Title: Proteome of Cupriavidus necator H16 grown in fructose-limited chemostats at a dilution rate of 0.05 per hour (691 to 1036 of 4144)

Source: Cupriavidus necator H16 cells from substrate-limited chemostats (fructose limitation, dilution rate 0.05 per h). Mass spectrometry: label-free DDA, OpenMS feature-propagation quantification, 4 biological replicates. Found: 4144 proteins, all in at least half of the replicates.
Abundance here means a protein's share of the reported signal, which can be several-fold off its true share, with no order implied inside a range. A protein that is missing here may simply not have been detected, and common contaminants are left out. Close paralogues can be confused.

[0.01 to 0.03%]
Amidohydrolase (abgB)
Biotin carboxyl carrier protein of acetyl-CoA carboxylase (accB)
Acetoin:2,6-dichlorophenolindophenol oxidoreductase subunit beta (acoB)
Cation/multidrug efflux pump (acrB5)
Alkyl hydroperoxide reductase AhpD (ahpD)
Acyl-CoA dehydrogenase, short-chain specific (Probable AidB protein) (aidB)
Ammonium transporter (amtB)
Iron-sulfur cluster carrier protein (apbC)
Chorismate synthase (aroC)
Phospho-2-dehydro-3-deoxyheptonate aldolase (aroG1)
Ankyrin repeat protein containing three repeats (arp3)
Aminotransferase (asdA)
Outer membrane protein assembly factor BamA (bamA)
Dihydrolipoamide acetyltransferase component of pyruvate dehydrogenase complex (bkdB)
Ribonuclease G (cafA1)
FdhF/YdeP family oxidoreductase (cbbB)
Transketolase, plasmid (cbbTP)
Flp pilus assembly protein secretin CpaC (cpaC3)
Flp pilus assembly ATPase (cpaE2)
Cyanophycin synthetase (cphA')
Sulfate adenylyltransferase subunit 2 (cysD)
Adenosine 5'-phosphosulfate reductase (cysH)
Sulfate-binding protein (cysP)
serine-type D-Ala-D-Ala carboxypeptidase (dac)
Dual-action ribosomal maturation protein DarP (darP)
Aminotransferase class IV (Putative D-alanine transaminase) (dat)
GTPase Der (der)
Coenzyme A biosynthesis bifunctional protein CoaBC (dfp)
Deoxyguanosinetriphosphate triphosphohydrolase-like protein (dgt)
D-lactate dehydrogenase (cytochrome) (dld)
DNA polymerase III subunit gamma/tau (dnaX)
dUTP diphosphatase (dut)
1-deoxy-D-xylulose 5-phosphate reductoisomerase (dxr)
Probable GTP-binding protein EngB (engB)
Energy-dependent translational throttle protein EttA (ettA)
Beta-ketoacyl-[acyl-carrier-protein] synthase III (fabH)
Probable fructose-bisphosphate aldolase class 1 (fbaB)
Formate dehydrogenase alpha subunit (fdoG)
Formate dehydrogenase beta subunit (fdsB)
Basal-body rod modification protein FlgD (flgD)
DsbA family oxidoreductase (frnE)
UDP-glucose 4-epimerase (galE)
Glutamyl-tRNA(Gln) amidotransferase subunit A (gatA)
Aminomethyltransferase (gcvT)
Glutamate dehydrogenase (gdhA1)
Glutathione hydrolase proenzyme (ggt2b)
Glucokinase (glk)
Phosphoglucosamine mutase (glmM)
Lactoylglutathione lyase (gloA1)
DUF3683 domain-containing protein (glpCD)
Glycine--tRNA ligase alpha subunit (glyQ)
Phosphoglycolate phosphatase (gph)
Octaprenyl diphosphate synthase (grcC)
Nucleoside diphosphate kinase regulator (greA2)
NAD-glutamate dehydrogenase (gudB)
Predicted sugar phosphate isomerase involved in capsule formation (gutQ)
DNA gyrase subunit A (gyrA)
Glutathione peroxidase (H16_A0065)
Probable extra-cytoplasmic solute receptor (H16_A0079)
Trans-aconitate 2-methyltransferase (H16_A0107)
Alpha/beta fold hydrolase (H16_A0147)
HAD family phosphatase (H16_A0174)
Glutathione S-transferase (H16_A0176)
D-3-Phosphoglycerate dehydrogenase (H16_A0185)
Uncharacterized conserved protein containing prolyl-tRNA synthetase domain (H16_A0187)
GTP-binding protein (H16_A0193)
Alpha/beta hydrolase (H16_A0197)
Copper chaperone PCu(A)C (H16_A0204)
Polyphosphate kinase 2 family protein (H16_A0226)
Complex I NDUFA9 subunit family protein (H16_A0251)
Class I SAM-dependent methyltransferase (H16_A0257)
SDR family oxidoreductase (H16_A0258)
GNAT family N-acetyltransferase (H16_A0269)
Nucleotide-binding protein H16_A0381 (H16_A0381)
Hypothetical membrane associated protein (H16_A0382)
PTS IIA-like nitrogen-regulatory protein PtsN (H16_A0384)
Hypothetical membrane associated protein (H16_A0407)
DUF971 domain-containing protein (H16_A0444)
SCP2 domain-containing protein (H16_A0447)
Methyltransferase domain-containing protein (H16_A0449)
acetyl-CoA C-acyltransferase (H16_A0462)
Enoyl-CoA hydratase (H16_A0464)
Aminoglycoside phosphotransferase (H16_A0510)
Uncharacterized protein conserved in bacteria (H16_A0537)
ABC transporter substrate-binding protein (H16_A0577)
Hydrolase (H16_A0619)
CBS-domain-containing membrane protein (H16_A0686)
Helix-turn-helix domain-containing protein (H16_A0690)
Enoyl-CoA hydratase domain-containing protein 3, mitochondrial (H16_A0810)
Lipoprotein (H16_A0813)
Alkylhydroperoxidase (H16_A0906)
Alpha/beta hydrolase (H16_A0924)
ABC transporter ATP-binding protein (H16_A0938)
Stress-induced protein (H16_A0952)
Uncharacterized protein (H16_A0960)
Transcriptional regulator (H16_A0976)
Putative Flp pilus-assembly TadG-like N-terminal domain-containing protein (H16_A0978)
GDP-mannose pyrophosphatase (H16_A1065)
Acyl-CoA dehydrogenase (H16_A1068)
Acyl dehydratase (H16_A1070)
Aspartate/tyrosine/aromatic aminotransferase (H16_A1104)
Cytochrome c (H16_A1120)
Dehydrogenase, related to short-chain alcohol dehydrogenases (H16_A1168)
SIS domain-containing protein (H16_A1177)
DUF1330 domain-containing protein (H16_A1187)
Heat shock protein 33 (HSP33) (H16_A1191)
IclR family transcriptional regulator (H16_A1299)
Acyl-CoA thioesterase (H16_A1329)
DUF411 domain-containing protein (H16_A1333)
Uncharacterized protein (H16_A1392)
ADP-ribose pyrophosphatase (H16_A1404)
ABC-type transporter, periplasmic component: PepT family (H16_A1474)
C4-dicarboxylate ABC transporter substrate-binding protein (H16_A1508)
ABC transporter ATP-binding protein (H16_A1523)
SDR family oxidoreductase (H16_A1531)
SDR family oxidoreductase (H16_A1536)
Mg-dependent DNase (H16_A1573)
Cytochrome c (H16_A1591)
Arylsulfatase A or related enzyme (H16_A1602)
MoxR family ATPase (H16_A1604)
DUF2760 domain-containing protein (H16_A1625)
3-Demethylubiquinone-9 3-methyltransferase (H16_A1649)
Aldo/keto reductase (H16_A1691)
Acetyl-CoA acetyltransferase (H16_A1713)
Dehydrogenase, PQQ dependent (H16_A1884)
Probable ATP-binding protein YbiT (H16_A1921)
Acetyl/propionyl-CoA carboxylase,carboxyltransferase subunit (H16_A1973)
Aminotransferase, class I and II (H16_A2065)
DUF1853 family protein (H16_A2115)
ABC-type transporter, periplasmic component: MUTfamily (H16_A2125)
Alpha/beta hydrolase (H16_A2213)
Methyltransferase domain-containing protein (H16_A2216)
Putative 4-hydroxy-4-methyl-2-oxoglutarate aldolase (H16_A2230)
DUF47 domain-containing protein (H16_A2274)
3-hydroxyisobutyryl-CoA hydrolase (H16_A2291)
Rhodanese-like domain-containing protein (H16_A2336)
3'-5' exonuclease (H16_A2372)
Probable extra-cytoplasmic solute receptor (H16_A2384)
Major surface protein 3 (H16_A2393)
Predicted RNA-binding protein containing KH domain (H16_A2449)
Uncharacterized protein (H16_A2514)
D-glycerate dehydrogenase (H16_A2586)
DUF2863 family protein (H16_A2640)
Putative translation initiation inhibitor (Endoribonuclease), YjgF-family (H16_A2660)
peptidylprolyl isomerase (H16_A2685)
GatB/YqeY domain-containing protein (H16_A2727)
Dienelactone hydrolase family protein (H16_A2739)
AMP nucleosidase (H16_A2742)
Predicted redox protein, regulator of disulfide-bond formation (H16_A2760)
NADH pyrophosphatase I of the Nudix family of hydrolases (H16_A2761)
Probable extra-cytoplasmic solute receptor (H16_A2772)
Peroxiredoxin (H16_A2819)
Glucose-1-phosphate thymidylyltransferase (H16_A2907)
UPF0301 protein H16_A2916 (H16_A2916)
OmpA family protein (H16_A2944)
DUF934 domain-containing protein (H16_A2998)
ABC transporter permease (H16_A3022)
Response regulator transcription factor (H16_A3043)
Amidase (H16_A3074)
ATPase involved in DNA replication initiation (H16_A3079)
Cobalamin adenosyltransferase (H16_A3090)
Glutathione peroxidase (H16_A3102)
Glutathione S-transferase (H16_A3125)
Response regulator containing an atypical phosphorylation pocket (H16_A3132)
Glucose 1-dehydrogenase (H16_A3164)
DUF2147 domain-containing protein (H16_A3181)
Aldehyde reductase, related to diketogulonate reductase (H16_A3186)
Molybdopterin oxidoreductase (H16_A3292)
Probable extra-cytoplasmic solute receptor (H16_A3350)
DNA helicase II (H16_A3391)
AMP-binding protein (H16_A3514)
Lrp/AsnC family transcriptional regulator (H16_A3530)
MBL fold metallo-hydrolase (H16_A3623)
Tetratricopeptide repeat protein (H16_A3629)
Probable extra-cytoplasmic solute receptor (H16_A3650)
Probable extra-cytoplasmic solute receptor (H16_B0066)
Ferredoxin (H16_B0105)
FadR family transcriptional regulator (H16_B0126)
Probable extra-cytoplasmic solute receptor (H16_B0302)
ABC transporter substrate-binding protein (H16_B0331)
NADH oxidase (H16_B0332)
ABC transporter ATP-binding protein (H16_B0501)
ABC transporter ATP-binding protein (H16_B0502)
Glutathione S-transferase (H16_B0571)
Uncharacterized protein (H16_B0592)
Response regulator transcription factor (H16_B0621)
Acyl-CoA dehydrogenase,short-chain specific (H16_B0675)
L-threonine 3-dehydrogenase (H16_B0820)
Dyp-type peroxidase (H16_B0946)
Activator of osmoprotectant transporter (H16_B0976)
Uncharacterized protein (H16_B1106)
DUF2235 domain-containing protein (H16_B1136)
NADH:flavin oxidoreductase / NADH oxidase family (H16_B1142)
MBL fold metallo-hydrolase (H16_B1182)
Siderophore-interacting protein (H16_B1184)
Surface antigen domain-containing protein (H16_B1227)
Dehydrogenase with different specificities (H16_B1240)
Cupin domain-containing protein (H16_B1269)
YncE family protein (H16_B1303)
3-methylmercaptopropionyl-CoA dehydrogenase (H16_B1332)
Predicted nucleoside-diphosphate-sugar epimerase (H16_B1406)
Probable extra-cytoplasmic solute receptor (H16_B1448)
Probable extra-cytoplasmic solute receptor (H16_B1450)
YciI family protein (H16_B1585)
DUF1688 family protein (H16_B1596)
ABC-type transporter, periplasmic component (H16_B1600)
3-Hydroxyisobutyrate dehydrogenase (H16_B1657)
Non-ribosomal peptide synthetase (H16_B1683)
Nitronate monooxygenase (H16_B1763)
ABC transporter substrate-binding protein (H16_B1828)
IclR family transcriptional regulator (H16_B1889)
Elongation factor G (H16_B1911)
Hydrolase (H16_B1944)
Probable extra-cytoplasmic solute receptor (H16_B1973)
Uncharacterized protein (H16_B2019)
Alpha/beta hydrolase (H16_B2035)
ABC-type transporter, periplasmic component: HAAT family (H16_B2041)
Bifunctional diguanylate cyclase/phosphodiesterase (H16_B2043)
DUF2950 domain-containing protein (H16_B2075)
Hypothetical lipoprotein (H16_B2304)
Uncharacterized protein (H16_B2414)
DotU family type IV/VI secretion system protein (H16_B2417)
Putative alcohol dehydrogenase class III (H16_B2470)
DUF2271 domain-containing protein (H16_B2503)
NADH-dependent flavin oxidoreductase yqiG (H16_B2518)
3-Hydroxybutyryl-CoA dehydratase (H16_B2534)
Acyl-CoA dehydrogenase (H16_B2555)
Cold shock-like protein CspA (H16_B2579)
Porphobilinogen deaminase (hemC)
Oxygen-dependent coproporphyrinogen-III oxidase (hemF)
Release factor glutamine methyltransferase (hemK2)
Imidazole glycerol phosphate synthase subunit HisF (hisF)
Imidazole glycerol phosphate synthase subunit HisH (hisH)
ABC-type transporter, periplasmic component: PAAT family (hisJ)
ATP phosphoribosyltransferase regulatory subunit (hisZ)
Hydrogenase transcriptional regulatory protein HoxA (hoxA)
Hydrogenase expression/formation protein HoxM (hoxM)
Hydrogenase expression/formation protein HoxV (hoxV)
Chaperone protein HscA homolog (hscA)
Putative histone-like protein (hupB)
N-Formylglutamate amidohydrolase (hutG1)
Hydrogenase maturation factor HypA (hypA)
Hsp20/alpha crystallin family protein (ibpA3)
Isocitrate lyase (iclA)
Iron-binding protein IscA (iscA)
Geranyl transferase (ispA)
4-hydroxy-3-methylbut-2-en-1-yl diphosphate synthase (flavodoxin) (ispG)
3-deoxy-manno-octulosonate cytidylyltransferase (kdsB)
D-malate dehydrogenase (decarboxylating) (leuB1)
ABC transporter ATP-binding protein (livG2)
Dihydrolipoamide dehydrogenase (E3 component of pyruvate or 2-oxoglutarate DH-complexes) (lpdaA)
UDP-3-O-acyl-N-acetylglucosamine deacetylase (lpxC)
Putative diaminopimelate decarboxylase (lysA)
Lysine--tRNA ligase (lysS)
Response regulator containing a LytTR DNA-binding domain (lytT)
Cystathionine beta-lyase (metC)
2-Oxopent-4-enoate hydratase (mhpD2)
tRNA-2-methylthio-N(6)-dimethylallyladenosine synthase (miaB)
Probable septum site-determining protein MinC (minC)
Lytic murein transglycosylase B (mltB)
tRNA modification GTPase MnmE (mnmE)
Molybdopterin molybdenumtransferase (moeA1)
UDP-N-acetylmuramate--L-alanine ligase (murC)
UDP-N-acetylmuramate--L-alanyl-gamma-D-glutamyl-meso-2,6-diaminoheptandioate ligase (murC1)
UDP-N-acetylmuramoyl-L-alanyl-D-glutamate--2,6-diaminopimelate ligase (murE)
Probable nicotinate-nucleotide pyrophosphorylase [carboxylating] (nadC)
NAD kinase (nadK)
nitrate reductase (quinone) (narG2)
Putative NADH dehydrogenase/NAD(P)H nitroreductase H16_A1142 (nfnB1)
Nitrous-oxide reductase (nosZ)
Ribonucleoside-diphosphate reductase subunit beta (nrdB)
NADH-quinone oxidoreductase subunit B (nuoB)
NADH-quinone oxidoreductase subunit C (nuoC)
NADH-quinone oxidoreductase subunit D (nuoD)
Glucans biosynthesis protein G (opgG)
Phenylacetate-coenzyme A ligase (paaL1)
ParB/RepB/Spo0J family partition protein (parB)
DNA topoisomerase 4 subunit A (parC)
DNA topoisomerase 4 subunit B (parE)
N-acetyltransferase family protein (pat)
Beta-ketoadipyl-CoA thiolase (pcaF)
Probable cytosol aminopeptidase (pepA)
adenosylhomocysteine nucleosidase (pfs)
Histidine phosphatase family protein (pgam2)
Phosphatase PAP2 family protein (pgpB)
Phasin (phaP2)
Bifunctional chorismate mutase/prephenate dehydratase (pheA)
Putative TonB-dependent outer membrane receptor (PHG028)
ATP-grasp domain-containing protein (PHG125)
Uncharacterized protein (PHG166)
H-NS histone family protein (PHG180)
PRTRC system protein D (PHG330)
SCP domain-containing protein (PHG342)
ATPase (PHG370)
Response regulator transcription factor (phhR)
PhoH-like protein (phoH)
Chemotaxis protein CheA (pilL2)
Type IV pilus biogenesis and competence protein PilQ (pilQ2)
Alpha/beta fold hydrolase (pldB)
DNA polymerase I (polA)
Phosphate-binding protein PstS (pstS)
Phosphate acetyltransferase (pta1)
N5-carboxyaminoimidazole ribonucleotide mutase (purE)
N5-carboxyaminoimidazole ribonucleotide synthase (purK)
Formyltetrahydrofolate deformylase (purU)
Lysine/ornithine N-monooxygenase (pvdA)
Pyruvate kinase (pyk1)
Aspartate carbamoyltransferase catalytic subunit (pyrB)
Dihydroorotate dehydrogenase (quinone) (pyrD)
Bifunctional pyr operon transcriptional regulator/uracil phosphoribosyltransferase PyrR (pyrR)
Dihydroorotase (pyrX)
DEAD-box ATP-dependent RNA helicase RhpA (rhlE2)
Riboflavin synthase (ribC)
Ribosome maturation factor RimP (rimP)
23S rRNA (uracil(1939)-C(5))-methyltransferase RlmD (rlmD)
Ribose-5-phosphate isomerase A (rpiA)
DNA-directed RNA polymerase sigma subunit (RpoE,sigma24) (rpoE6)
RNA polymerase sigma-54 factor (rpoN)
Small ribosomal subunit protein uS13 (rpsM)
Small ribosomal subunit protein uS14 (rpsN)
Small ribosomal subunit protein uS15 (rpsO)
Small ribosomal subunit protein uS19 (rpsS)
Selenide, water dikinase (selD)
D-3-phosphoglycerate dehydrogenase (serA4)
Phosphoserine phosphatase (serB1)
SoxAX cytochrome complex subunit A (soxA)
5'-Nucleotidase/2',3'-cyclic phosphodiesterase or related esterase (soxB)
Threo-3-hydroxy-L-aspartate ammonia-lyase (tdcB)
Transcriptional accessory protein (tex)
hydroxymethylpyrimidine kinase (thiD)
Threonine synthase (thrC)
Tryptophan synthase alpha chain (trpA)
Tryptophan synthase beta chain (trpB)
Indole-3-glycerol phosphate synthase (trpC)
Anthranilate synthase component 1 (trpE)
Anthranilate synthase component II (trpG)
Type VI secretion system baseplate subunit TssE (tssE)
Quinoprotein dehydrogenase (tssG)
ABC transporter substrate-binding protein (ttg2D)
Aspartate/tyrosine/aromatic aminotransferase (tyrB2)
Ubiquinone/menaquinone biosynthesis C-methyltransferase UbiE (ubiE)
Methyltransferase domain-containing protein (ubiE2)
Ubiquinone biosynthesis accessory factor UbiK (ubiK)
Valine--tRNA ligase (valS)
Xanthine dehydrogenase, subunit B (xdhB1)
Cell division protein ZapD (zapD)